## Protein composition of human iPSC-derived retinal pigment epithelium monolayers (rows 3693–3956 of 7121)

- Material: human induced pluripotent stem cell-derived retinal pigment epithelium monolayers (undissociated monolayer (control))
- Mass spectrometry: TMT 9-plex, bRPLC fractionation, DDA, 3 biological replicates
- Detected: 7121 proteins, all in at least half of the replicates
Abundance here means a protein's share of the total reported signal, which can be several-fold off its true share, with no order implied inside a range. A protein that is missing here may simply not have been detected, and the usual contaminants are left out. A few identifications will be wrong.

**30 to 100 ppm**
gene	name
ABCB8	Mitochondrial potassium channel ATP-binding subunit
ABHD2	Monoacylglycerol lipase ABHD2
ACOX2	Peroxisomal acyl-coenzyme A oxidase 2
ADAM17	Disintegrin and metalloproteinase domain-containing protein 17
ADHFE1	Hydroxyacid-oxoacid transhydrogenase, mitochondrial
AFG2B	ATPase family gene 2 protein homolog B
ALAS1	5-aminolevulinate synthase, non-specific, mitochondrial
ALG11	GDP-Man:Man(3)GlcNAc(2)-PP-Dol alpha-1,2-mannosyltransferase
AQP1	Aquaporin-1
ARFIP2	Arfaptin-2
ARHGAP12	Rho GTPase-activating protein 12
ARHGEF11	Rho guanine nucleotide exchange factor 11
ARMC8	Armadillo repeat-containing protein 8
ASL	Argininosuccinate lyase
ATL2	Atlastin-2
ATP11C	Phospholipid-transporting ATPase IG
AUP1	Lipid droplet-regulating VLDL assembly factor AUP1
B3GAT3	Galactosylgalactosylxylosylprotein 3-beta-glucuronosyltransferase 3
BPTF	Nucleosome-remodeling factor subunit BPTF
BUD31	Protein BUD31 homolog
BYSL	Bystin
C18orf32	UPF0729 protein C18orf32
C1S	Complement C1s subcomponent
C8orf82	UPF0598 protein C8orf82
CA14	Carbonic anhydrase 14
CAMSAP3	Calmodulin-regulated spectrin-associated protein 3
CAPN7	Calpain-7
CCDC134	Coiled-coil domain-containing protein 134
CDC23	Cell division cycle protein 23 homolog
CDC40	Pre-mRNA-processing factor 17
CDC42BPA	Serine/threonine-protein kinase MRCK alpha
CEP41	Centrosomal protein of 41 kDa
CFAP298	Cilia- and flagella-associated protein 298
CFH	Complement factor H
CHD1L	Chromodomain-helicase-DNA-binding protein 1-like
CHMP7	Charged multivesicular body protein 7
CLPTM1L	Lipid scramblase CLPTM1L
CMC1	COX assembly mitochondrial protein homolog
CMC2	COX assembly mitochondrial protein 2 homolog
CNRIP1	CB1 cannabinoid receptor-interacting protein 1
COA7	Cytochrome c oxidase assembly factor 7
COG5	Conserved oligomeric Golgi complex subunit 5
COG8	Conserved oligomeric Golgi complex subunit 8
COL6A2	Collagen alpha-2(VI) chain
COQ9	Ubiquinone biosynthesis protein COQ9, mitochondrial
COX7C	Cytochrome c oxidase subunit 7C, mitochondrial
CREB1	Cyclic AMP-responsive element-binding protein 1
CTDP1	RNA polymerase II subunit A C-terminal domain phosphatase
CUX1	Homeobox protein cut-like 1
CYB5B	Cytochrome b5 type B
DAGLB	Diacylglycerol lipase-beta
DAP	Death-associated protein 1
DAPL1	Death-associated protein-like 1
DCN	Decorin
DCP1B	mRNA-decapping enzyme 1B
DENND4C	DENN domain-containing protein 4C
DHX16	Pre-mRNA-splicing factor ATP-dependent RNA helicase DHX16
DICER1	Endoribonuclease Dicer
DLGAP4	Disks large-associated protein 4
DNAJC2	DnaJ homolog subfamily C member 2
DUSP23	Dual specificity protein phosphatase 23
EBAG9	Receptor-binding cancer antigen expressed on SiSo cells
EHHADH	Peroxisomal bifunctional enzyme
ELOA	Elongin-A
EMC2	ER membrane protein complex subunit 2
ERF	ETS domain-containing transcription factor ERF
EXOC3	Exocyst complex component 3
EXOSC6	Exosome complex component MTR3
EXOSC7	Exosome complex component RRP42
FKBP7	Peptidyl-prolyl cis-trans isomerase FKBP7
FLAD1	FAD synthase
GALNT14	Polypeptide N-acetylgalactosaminyltransferase 14
GAMT	Guanidinoacetate N-methyltransferase
GATB	Glutamyl-tRNA(Gln) amidotransferase subunit B, mitochondrial
GCC1	GRIP and coiled-coil domain-containing protein 1
GGA3	ADP-ribosylation factor-binding protein GGA3
GID8	Glucose-induced degradation protein 8 homolog
GLB1L	Beta-galactosidase-1-like protein
GLMN	Glomulin
GNPNAT1	Glucosamine 6-phosphate N-acetyltransferase
GOLM1	Golgi membrane protein 1
GPKOW	G-patch domain and KOW motifs-containing protein
GPM6A	Neuronal membrane glycoprotein M6-a
GSK3A	Glycogen synthase kinase-3 alpha
H1-2	Histone H1.2
HCCS	Holocytochrome c-type synthase
HDHD3	Haloacid dehalogenase-like hydrolase domain-containing protein 3
HEATR5A	HEAT repeat-containing protein 5A
HINT2	Adenosine 5'-monophosphoramidase HINT2
HLCS	Biotin--protein ligase
HMGA1	High mobility group protein HMG-I/HMG-Y
HPS1	BLOC-3 complex member HPS1
HPS6	BLOC-2 complex member HPS6
IFT172	Intraflagellar transport protein 172 homolog
IGF1R	Insulin-like growth factor 1 receptor
IREB2	Iron-responsive element-binding protein 2
ISCU	Iron-sulfur cluster assembly enzyme ISCU
ITPRIP	Inositol 1,4,5-trisphosphate receptor-interacting protein
KANK1	KN motif and ankyrin repeat domain-containing protein 1
KIAA0319L	Dyslexia-associated protein KIAA0319-like protein
KIF3A	Kinesin-like protein KIF3A
KIF5C	Kinesin heavy chain isoform 5C
KRI1	Protein KRI1 homolog
LLGL1	Lethal(2) giant larvae protein homolog 1
LRRC17	Leucine-rich repeat-containing protein 17
LRRN1	Leucine-rich repeat neuronal protein 1
LSG1	Large subunit GTPase 1 homolog
LYAR	Cell growth-regulating nucleolar protein
MAN1A1	Mannosyl-oligosaccharide 1,2-alpha-mannosidase IA
MAN1B1	Endoplasmic reticulum mannosyl-oligosaccharide 1,2-alpha-mannosidase
MAN1C1	Mannosyl-oligosaccharide 1,2-alpha-mannosidase IC
MAPK9	Mitogen-activated protein kinase 9
MAPRE3	Microtubule-associated protein RP/EB family member 3
MARK3	MAP/microtubule affinity-regulating kinase 3
MBP	Myelin basic protein
MDP1	Magnesium-dependent phosphatase 1
METTL14	N(6)-adenosine-methyltransferase non-catalytic subunit METTL14
MLST8	Target of rapamycin complex subunit LST8
MPP7	MAGUK p55 subfamily member 7
MRPL17	Large ribosomal subunit protein bL17m
MRPL2	Large ribosomal subunit protein uL2m
MRPL4	Large ribosomal subunit protein uL4m
MRPS6	Small ribosomal subunit protein bS6m
MT-ATP6	ATP synthase F(0) complex subunit a
NBEAL1	Neurobeachin-like protein 1
NFIC	Nuclear factor 1 C-type
NHSL1	NHS-like protein 1
NLRX1	NLR family member X1
NMD3	60S ribosomal export protein NMD3
NOL8	Nucleolar protein 8
NRAS	GTPase NRas
NUCKS1	Nuclear ubiquitous casein and cyclin-dependent kinase substrate 1
NUDT19	Acyl-coenzyme A diphosphatase NUDT19
OTULIN	Ubiquitin thioesterase otulin
PACS2	Phosphofurin acidic cluster sorting protein 2
PAFAH2	Platelet-activating factor acetylhydrolase 2, cytoplasmic
PARP9	Protein mono-ADP-ribosyltransferase PARP9
PCNT	Pericentrin
PEX11B	Peroxisomal membrane protein 11B
PEX3	Peroxisomal biogenesis factor 3
PHF6	PHD finger protein 6
PIGS	GPI-anchor transamidase component PIGS
PLCD3	1-phosphatidylinositol 4,5-bisphosphate phosphodiesterase delta-3
POGLUT3	Protein O-glucosyltransferase 3
POLR1C	DNA-directed RNA polymerases I and III subunit RPAC1
POLR3A	DNA-directed RNA polymerase III subunit RPC1
PPP1R9B	Neurabin-2
PPP6R2	Serine/threonine-protein phosphatase 6 regulatory subunit 2
PQBP1	Polyglutamine-binding protein 1
PRKACB	cAMP-dependent protein kinase catalytic subunit beta
PRKCZ	Protein kinase C zeta type
PRORP	Mitochondrial ribonuclease P catalytic subunit
PTDSS1	Phosphatidylserine synthase 1
PTDSS2	Phosphatidylserine synthase 2
PTPRA	Receptor-type tyrosine-protein phosphatase alpha
PYCR1	Pyrroline-5-carboxylate reductase 1, mitochondrial
QRICH1	Transcriptional regulator QRICH1
RAB12	Ras-related protein Rab-12
RAB3A	Ras-related protein Rab-3A
RAD23A	UV excision repair protein RAD23 homolog A
RAPH1	Ras-associated and pleckstrin homology domains-containing protein 1
RAVER1	Ribonucleoprotein PTB-binding 1
RB1	Retinoblastoma-associated protein
RBBP4	Histone-binding protein RBBP4
RELN	Reelin
RPL36A	Large ribosomal subunit protein eL42
RPS14	Small ribosomal subunit protein uS11
RRP9	U3 small nucleolar RNA-interacting protein 2
RSPRY1	RING finger and SPRY domain-containing protein 1
RTN3	Reticulon-3
SACS	Sacsin
SCAF11	Protein SCAF11
SCAF8	SR-related and CTD-associated factor 8
SCD	Stearoyl-CoA desaturase
SCN2B	Sodium channel regulatory subunit beta-2
SCO1	Protein SCO1 homolog, mitochondrial
SDF4	45 kDa calcium-binding protein
SDSL	Serine dehydratase-like
SELENOI	Ethanolaminephosphotransferase 1
SERAC1	Protein SERAC1
SERPING1	Plasma protease C1 inhibitor
SFXN5	Sideroflexin-5
SGPL1	Sphingosine-1-phosphate lyase 1
SIN3A	Paired amphipathic helix protein Sin3a
SIRPA/SIRPB1	Tyrosine-protein phosphatase non-receptor type substrate 1
SLC11A2	Natural resistance-associated macrophage protein 2
SLC25A20	Mitochondrial carnitine/acylcarnitine carrier protein
SLC25A23	Mitochondrial adenyl nucleotide antiporter SLC25A23
SLC27A3	Long-chain fatty acid transport protein 3
SLC27A6	Long-chain fatty acid transport protein 6
SLC30A1	Proton-coupled zinc antiporter SLC30A1
SLC44A1	Choline transporter-like protein 1
SLC4A1AP	Kanadaptin
SLC4A7	Sodium bicarbonate cotransporter 3
SMARCD1	SWI/SNF-related matrix-associated actin-dependent regulator of chromatin subfamily D member 1
SMNDC1	Survival of motor neuron-related-splicing factor 30
SMPD3	Sphingomyelin phosphodiesterase 3
SMPDL3B	Acid sphingomyelinase-like phosphodiesterase 3b
SMYD3	Histone-lysine N-methyltransferase SMYD3
SNX18	Sorting nexin-18
SNX25	Sorting nexin-25
SPAST	Spastin
SPECC1L	Cytospin-A
SREK1	Splicing regulatory glutamine/lysine-rich protein 1
SRPK2	SRSF protein kinase 2
STAG1	Cohesin subunit SA-1
STARD3	StAR-related lipid transfer protein 3
STAU2	Double-stranded RNA-binding protein Staufen homolog 2
STK33	Serine/threonine-protein kinase 33
STX4	Syntaxin-4
STXBP4	Syntaxin-binding protein 4
SYNJ1	Synaptojanin-1
SYVN1	E3 ubiquitin-protein ligase synoviolin
TASOR	Protein TASOR
TATDN1	Deoxyribonuclease TATDN1
TBC1D5	TBC1 domain family member 5
TBC1D8B	TBC1 domain family member 8B
TBCK	TBC domain-containing protein kinase-like protein
TBL1X/TBL1Y	F-box-like/WD repeat-containing protein TBL1X
TFB1M	Dimethyladenosine transferase 1, mitochondrial
TGFB1I1	Transforming growth factor beta-1-induced transcript 1 protein
THEM6	Protein THEM6
TIAL1	Nucleolysin TIAR
TIMM21	Mitochondrial import inner membrane translocase subunit Tim21
TMA7	Translation machinery-associated protein 7
TMEM231	Transmembrane protein 231
TMEM63A	Mechanosensitive cation channel TMEM63A
TMEM68	DGAT1/2-independent enzyme synthesizing storage lipids
TMOD2	Tropomodulin-2
TMSB10	Thymosin beta-10
TOX4	TOX high mobility group box family member 4
TRAF2	TNF receptor-associated factor 2
TRIM36	E3 ubiquitin-protein ligase TRIM36
TSC1	Hamartin
TSPAN7	Tetraspanin-7
TSPO	Translocator protein
TTC21B	Tetratricopeptide repeat protein 21B
TTC39C	Tetratricopeptide repeat protein 39C
TTC4	Tetratricopeptide repeat protein 4
TUBGCP3	Gamma-tubulin complex component 3
TXNDC17	Thioredoxin domain-containing protein 17
TXNDC9	Thioredoxin domain-containing protein 9
UBL4A	Ubiquitin-like protein 4A
UBL5	Ubiquitin-like protein 5
UBR1	E3 ubiquitin-protein ligase UBR1
UPP1	Uridine phosphorylase 1
VASN	Vasorin
VMA22	Vacuolar ATPase assembly protein VMA22
VPS13D	Intermembrane lipid transfer protein VPS13D
VWA5A	von Willebrand factor A domain-containing protein 5A
WASHC2C	WASH complex subunit 2C
WDR7	WD repeat-containing protein 7
WDR70	WD repeat-containing protein 70
WDR77	Methylosome protein WDR77
WTAP	Pre-mRNA-splicing regulator WTAP
XAB2	Pre-mRNA-splicing factor SYF1
YES1	Tyrosine-protein kinase Yes
YTHDF1	YTH domain-containing family protein 1
ZDHHC5	Palmitoyltransferase ZDHHC5
ZFP36L2	mRNA decay activator protein ZFP36L2
ZMYM2	Zinc finger MYM-type protein 2
ZNF800	Zinc finger protein 800
ZNFX1	NFX1-type zinc finger-containing protein 1
ZPR1	Zinc finger protein ZPR1